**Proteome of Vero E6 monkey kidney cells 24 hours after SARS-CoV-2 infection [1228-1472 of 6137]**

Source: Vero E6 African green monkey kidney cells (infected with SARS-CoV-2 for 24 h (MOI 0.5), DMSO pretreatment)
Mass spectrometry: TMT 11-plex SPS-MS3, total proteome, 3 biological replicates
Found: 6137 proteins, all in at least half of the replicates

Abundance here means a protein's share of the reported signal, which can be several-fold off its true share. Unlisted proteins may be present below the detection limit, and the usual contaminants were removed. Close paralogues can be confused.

LRWD1 Leucine rich repeats and WD repeat domain containing 1 [0.024%]
GRB2 Growth factor receptor bound protein 2 [0.024%]
YWHAH Tyrosine 3-monooxygenase/tryptophan 5-monooxygenase activation protein eta [0.024%]
CNOT1 CCR4-NOT transcription complex subunit 1 [0.024%]
NAA35 N(alpha)-acetyltransferase 35, NatC auxiliary subunit [0.024%]
TOR1A Torsin family 1 member A [0.024%]
SEC62 SEC62 homolog, preprotein translocation factor [0.024%]
NPC2 NPC intracellular cholesterol transporter 2 [0.024%]
MAP1S Microtubule associated protein 1S [0.024%]
MOV10 Mov10 RISC complex RNA helicase [0.024%]
COMMD6 COMM domain containing 6 [0.024%]
ESYT2 Extended synaptotagmin 2 [0.024%]
DNAJC10 DnaJ homolog subfamily C member 10 [0.024%]
GTPBP10 GTP binding protein 10 [0.024%]
A0A0D9RZ64 Doublecortin domain-containing protein [0.024%]
COPS6 COP9 signalosome subunit 6 [0.024%]
NCK1 Cytoplasmic protein [0.024%]
A0A0D9S146 SCY1 like pseudokinase 2 [0.024%]
P4HA2 Prolyl 4-hydroxylase subunit alpha 2 [0.024%]
NRBP1 Nuclear receptor binding protein 1 [0.024%]
A0A0D9SCD2 Pre-mRNA-splicing factor RBM22 [0.024%]
TXNRD1 Thioredoxin reductase 1 [0.024%]
PRKAR2A Protein kinase cAMP-dependent type II regulatory subunit alpha [0.024%]
SH3BGRL SH3 domain-binding glutamic acid-rich-like protein [0.024%]
FAM136A Family with sequence similarity 136 member A [0.024%]
ATP6V1E1 ATPase H+ transporting V1 subunit E1 [0.024%]
SERPINB9 Serpin family B member 9 [0.024%]
ANXA6 Annexin [0.024%]
ZNF638 Zinc finger protein 638 [0.024%]
MYCBP MYC binding protein [0.024%]
NRAS NRAS proto-oncogene, GTPase [0.024%]
PAFAH1B1 Platelet activating factor acetylhydrolase 1b regulatory subunit 1 [0.024%]
THOC5 THO complex 5 [0.024%]
NSDHL NAD(P) dependent steroid dehydrogenase-like [0.024%]
NUFIP2 Nuclear FMR1 interacting protein 2 [0.024%]
PCBP1 Poly(rC) binding protein 1 [0.024%]
NOP14 NOP14 nucleolar protein [0.024%]
POGLUT2 Protein O-glucosyltransferase 2 [0.024%]
ARL3 ADP ribosylation factor like GTPase 3 [0.023%]
FNBP1L Formin binding protein 1 like [0.023%]
MECR Mitochondrial trans-2-enoyl-CoA reductase [0.023%]
SART3 Spliceosome associated factor 3, U4/U6 recycling protein [0.023%]
SEC16A Protein transport protein sec16 [0.023%]
RTL1 Retrotransposon Gag like 1 [0.023%]
MRI1 Methylthioribose-1-phosphate isomerase [0.023%]
MAGED2 MAGE family member D2 [0.023%]
ACADVL Acyl-CoA dehydrogenase very long chain [0.023%]
HINT2 Histidine triad nucleotide binding protein 2 [0.023%]
PTGFRN Prostaglandin F2 receptor inhibitor [0.023%]
VPS13C Vacuolar protein sorting 13 homolog C [0.023%]
AP3D1 AP-3 complex subunit delta [0.023%]
ERAL1 Era like 12S mitochondrial rRNA chaperone 1 [0.023%]
CAPN1 Calpain 1 [0.023%]
NDUFA2 NADH dehydrogenase [ubiquinone] 1 alpha subcomplex subunit 2 [0.023%]
SWAP70 Switching B cell complex subunit SWAP70 [0.023%]
ZWILCH Zwilch kinetochore protein [0.023%]
CLTB Clathrin light chain [0.023%]
NF1 Neurofibromin 1 [0.023%]
ACP1 LMWPc domain-containing protein [0.023%]
GNL1 G protein nucleolar 1 (putative) [0.023%]
BMS1 BMS1 ribosome biogenesis factor [0.023%]
MAPK3 Mitogen-activated protein kinase [0.023%]
CUL4B Cullin 4B [0.023%]
UROS Uroporphyrinogen III synthase [0.023%]
TNPO1 Transportin 1 [0.023%]
A0A0D9S3C9 Ribosomal protein L19 [0.023%]
KIF1B Kinesin family member 1B [0.023%]
GSK3A Glycogen synthase kinase 3 alpha [0.023%]
RPSA 40S ribosomal protein SA [0.023%]
EIF3E Eukaryotic translation initiation factor 3 subunit E [0.023%]
A0A0D9S9R8 Histone H2A [0.023%]
NOP16 Nucleolar protein 16 [0.023%]
PAFAH1B2 Platelet activating factor acetylhydrolase 1b catalytic subunit 2 [0.023%]
NOP58 NOP58 ribonucleoprotein [0.023%]
MTA1 Metastasis associated 1 [0.023%]
SHMT1 Serine hydroxymethyltransferase [0.023%]
OARD1 O-acyl-ADP-ribose deacylase 1 [0.023%]
EXOC5 Exocyst complex component 5 [0.023%]
ALDH6A1 Aldehyde dehydrogenase 6 family member A1 [0.023%]
CRYZL1 Crystallin zeta like 1 [0.023%]
NDUFS1 NADH:ubiquinone oxidoreductase core subunit S1 [0.023%]
ANXA11 Annexin [0.023%]
SMYD5 SMYD family member 5 [0.023%]
MRPL40 Mitochondrial ribosomal protein L40 [0.023%]
A0A0D9R6G9 Cystatin domain-containing protein [0.023%]
WDR61 WD repeat domain 61 [0.023%]
NHLRC2 NHL repeat containing 2 [0.023%]
PHF5A PHD finger protein 5A [0.023%]
USP14 Ubiquitin carboxyl-terminal hydrolase [0.023%]
MYO1B Myosin IB [0.023%]
ADRM1 Adhesion regulating molecule 1 [0.023%]
ATG5 Autophagy protein 5 [0.023%]
DNM2 Dynamin 2 [0.023%]
SHMT2 Serine hydroxymethyltransferase [0.023%]
RTF1 RTF1 homolog, Paf1/RNA polymerase II complex component [0.023%]
UBAP2 Ubiquitin associated protein 2 [0.023%]
MRPL28 Mitochondrial ribosomal protein L28 [0.023%]
ARFGEF1 ADP ribosylation factor guanine nucleotide exchange factor 1 [0.023%]
A0A0D9RAG5 Aldo_ket_red domain-containing protein [0.023%]
MLEC Malectin [0.023%]
AARSD1 AA_TRNA_LIGASE_II_ALA domain-containing protein [0.023%]
NT5C3A 5'-nucleotidase [0.023%]
ANKRD17 Ankyrin repeat domain 17 [0.023%]
ASH2L ASH2 like, histone lysine methyltransferase complex subunit [0.023%]
RAVER1 Ribonucleoprotein, PTB binding 1 [0.023%]
ATAD3A ATPase family AAA domain containing 3A [0.023%]
RPS21 40S ribosomal protein S21 [0.023%]
RAI14 Retinoic acid induced 14 [0.023%]
TBC1D13 TBC1 domain family member 13 [0.023%]
GALK1 Galactokinase 1 [0.023%]
GOLGA5 Golgin A5 [0.023%]
RRP8 Ribosomal RNA-processing protein 8 [0.023%]
REXO2 RNA exonuclease 2 [0.023%]
SLC16A1 Solute carrier family 16 member 1 [0.023%]
PSMG3 Proteasome assembly chaperone 3 [0.023%]
RAE1 Ribonucleic acid export 1 [0.023%]
PLXNB2 Plexin B2 [0.023%]
SCYL1 SCY1 like pseudokinase 1 [0.023%]
THUMPD1 THUMP domain containing 1 [0.023%]
CFL2 Cofilin 2 [0.023%]
GPD1L Glycerol-3-phosphate dehydrogenase [0.023%]
TOMM22 Mitochondrial import receptor subunit TOM22 homolog [0.023%]
SLTM SAFB like transcription modulator [0.023%]
CBS Cystathionine beta-synthase [0.023%]
MFAP1 Microfibril associated protein 1 [0.023%]
PSMA3 Proteasome subunit alpha type [0.023%]
FKBP9 Peptidylprolyl isomerase [0.023%]
RAC1 Rac family small GTPase 1 [0.023%]
PCF11 PCF11 cleavage and polyadenylation factor subunit [0.023%]
FXR2 FMR1 autosomal homolog 2 [0.023%]
AACS Acetoacetyl-CoA synthetase [0.023%]
BTF3L4 Transcription factor BTF3 [0.023%]
NUDT12 Nudix hydrolase 12 [0.023%]
SRFBP1 Serum response factor binding protein 1 [0.023%]
A0A0D9SB30 UBIQUITIN_CONJUGAT_2 domain-containing protein [0.023%]
CTR9 CTR9 homolog, Paf1/RNA polymerase II complex component [0.023%]
PFKFB2 6-phosphofructo-2-kinase/fructose-2,6-biphosphatase 2 [0.023%]
RAB7A RAB7A, member RAS oncogene family [0.023%]
GPHN Molybdopterin molybdenumtransferase [0.023%]
ZYX Zyxin [0.023%]
GTF3C2 General transcription factor IIIC subunit 2 [0.023%]
A0A0D9RIS5 Glutathione peroxidase 4 [0.022%]
SAMM50 SAMM50 sorting and assembly machinery component [0.022%]
TOR1AIP1 Torsin 1A interacting protein 1 [0.022%]
KYAT3 Kynurenine aminotransferase 3 [0.022%]
STAM Signal transducing adaptor molecule [0.022%]
ARID1A AT-rich interaction domain 1A [0.022%]
POLA1 DNA polymerase [0.022%]
ATL3 Atlastin GTPase 3 [0.022%]
MRPL37 Mitochondrial ribosomal protein L37 [0.022%]
P3H1 Prolyl 3-hydroxylase 1 [0.022%]
PARN Poly(A)-specific ribonuclease [0.022%]
MRPS27 Mitochondrial ribosomal protein S27 [0.022%]
SNX27 Sorting nexin 27 [0.022%]
TRIP10 Thyroid hormone receptor interactor 10 [0.022%]
POLR2G RNA polymerase II subunit G [0.022%]
POLR1A RNA polymerase I subunit A [0.022%]
TCEA1 Transcription elongation factor A1 [0.022%]
ATP6V0A1 V-type proton ATPase subunit a [0.022%]
CTNNB1 Catenin beta 1 [0.022%]
SRM Spermidine synthase [0.022%]
DHX36 DEAH-box helicase 36 [0.022%]
GPRIN1 G protein regulated inducer of neurite outgrowth 1 [0.022%]
A0A0D9RQK3 small monomeric GTPase [0.022%]
AIMP2 Aminoacyl tRNA synthetase complex interacting multifunctional protein 2 [0.022%]
MYEF2 Myelin expression factor 2 [0.022%]
CEP55 Centrosomal protein 55 [0.022%]
NIFK Nucleolar protein interacting with the FHA domain of MKI67 [0.022%]
UCHL1 Ubiquitin carboxyl-terminal hydrolase [0.022%]
A0A0D9RLE5 FABP domain-containing protein [0.022%]
ACE Angiotensin-converting enzyme [0.022%]
HCFC1 Host cell factor C1 [0.022%]
RFC2 Replication factor C subunit 2 [0.022%]
EIF1AD Eukaryotic translation initiation factor 1A domain containing [0.022%]
TRIP13 Thyroid hormone receptor interactor 13 [0.022%]
MCCC2 Methylcrotonoyl-CoA carboxylase 2 [0.022%]
MYBBP1A MYB binding protein 1a [0.022%]
KIF2A Kinesin-like protein [0.022%]
LACTB Lactamase beta [0.022%]
COTL1 Coactosin like F-actin binding protein 1 [0.022%]
XAB2 XPA binding protein 2 [0.022%]
CPSF1 Cleavage and polyadenylation specific factor 1 [0.022%]
CARM1 Coactivator associated arginine methyltransferase 1 [0.022%]
RDH11 NADP-retinol dehydrogenase [0.022%]
POLR2B DNA-directed RNA polymerase subunit beta [0.022%]
TM9SF2 Transmembrane 9 superfamily member [0.022%]
DLGAP4 DLG associated protein 4 [0.022%]
LMO7 LIM domain 7 [0.022%]
KIF13B Kinesin family member 13B [0.022%]
TCEAL4 Transcription elongation factor A like 4 [0.022%]
PPP3R1 Protein phosphatase 3 regulatory subunit B, alpha [0.022%]
TMED1 Transmembrane p24 trafficking protein 1 [0.022%]
GNS N-acetylglucosamine-6-sulfatase [0.022%]
RBPMS RNA binding protein, mRNA processing factor [0.022%]
HMGN4 High mobility group nucleosomal binding domain 4 [0.022%]
QSOX2 Sulfhydryl oxidase [0.022%]
CDC27 Cell division cycle 27 [0.022%]
RO60 Ro60, Y RNA binding protein [0.022%]
HIBCH 3-hydroxyisobutyryl-CoA hydrolase, mitochondrial [0.022%]
RAD23A RAD23 homolog A, nucleotide excision repair protein [0.022%]
LIG3 DNA ligase [0.022%]
LMCD1 LIM and cysteine rich domains 1 [0.022%]
CDK2 Cyclin dependent kinase 2 [0.022%]
HMGN1 High mobility group nucleosome binding domain 1 [0.022%]
CNDP2 Carnosine dipeptidase 2 [0.022%]
HIBADH 3-hydroxyisobutyrate dehydrogenase [0.022%]
ALDH1A2 Aldehyde dehydrogenase 1 family member A2 [0.022%]
HADH Hydroxyacyl-CoA dehydrogenase [0.022%]
NUP88 Nucleoporin 88 [0.022%]
A0A0D9SBM5 Small nuclear ribonucleoprotein E [0.022%]
GTF3C5 General transcription factor IIIC subunit 5 [0.022%]
A0A0D9RLK7 V-type proton ATPase subunit D [0.022%]
DPP3 Dipeptidyl peptidase 3 [0.022%]
RTCA RNA 3'-terminal phosphate cyclase [0.022%]
RBM8A RNA-binding protein 8A [0.022%]
LCLAT1 Lysocardiolipin acyltransferase 1 [0.022%]
TRIP4 Thyroid hormone receptor interactor 4 [0.022%]
NMT1 Glycylpeptide N-tetradecanoyltransferase [0.022%]
STIM1 Stromal interaction molecule 1 [0.022%]
EPHA2 EPH receptor A2 [0.022%]
PARK7 Parkinsonism associated deglycase [0.022%]
PHF14 PHD finger protein 14 [0.022%]
UGP2 UTP--glucose-1-phosphate uridylyltransferase [0.022%]
A0A0D9R3G2 Reticulon [0.022%]
DNAJB11 J domain-containing protein [0.022%]
IMPA1 Inositol-1-monophosphatase [0.022%]
A0A0D9S700 Zinc finger Ran-binding domain-containing protein 2 [0.021%]
CRYBG1 Crystallin beta-gamma domain containing 1 [0.021%]
SUPT6H Transcription elongation factor spt6 [0.021%]
ANKLE2 Ankyrin repeat and LEM domain containing 2 [0.021%]
EXOC4 Exocyst complex component 4 [0.021%]
POLD1 DNA polymerase [0.021%]
SLC7A1 Solute carrier family 7 member 1 [0.021%]
XPC XPC complex subunit, DNA damage recognition and repair factor [0.021%]
TMEM189-UBE2V1 TMEM189-UBE2V1 readthrough [0.021%]
ECI1 Enoyl-CoA delta isomerase 1 [0.021%]
AP2M1 Adaptor related protein complex 2 subunit mu 1 [0.021%]
PTPN12 Tyrosine-protein phosphatase non-receptor type 12 [0.021%]
FAM3A Family with sequence similarity 3 member A [0.021%]
SAAL1 Serum amyloid A like 1 [0.021%]
NUP188 Nucleoporin 188 [0.021%]
YES1 Tyrosine-protein kinase [0.021%]
NUP50 Nucleoporin 50 [0.021%]
TOLLIP Toll interacting protein [0.021%]
WDR77 WD repeat domain 77 [0.021%]